## GNG11 (G protein subunit gamma 11) in Sus scrofa [ENSSSCP00000016251]

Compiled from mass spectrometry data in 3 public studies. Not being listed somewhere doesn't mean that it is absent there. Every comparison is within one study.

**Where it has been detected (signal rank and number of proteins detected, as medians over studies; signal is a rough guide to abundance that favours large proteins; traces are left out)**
- longissimus dorsi muscle | no. 2600 of 5100 (1 study)
- right atrium | no. 2900 of 5200 (1 study)
- left atrium | no. 2900 of 5200 (1 study)
- right ventricle | no. 3000 of 5000 (1 study)
- left ventricle | no. 3200 of 5000 (1 study)

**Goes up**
- backfat of Ningxiang barrow pigs | 240 days vs 60 days of age | 1.4× (n=3)
- backfat of Ningxiang barrow pigs | 360 days vs 60 days of age | 1.6× (n=3)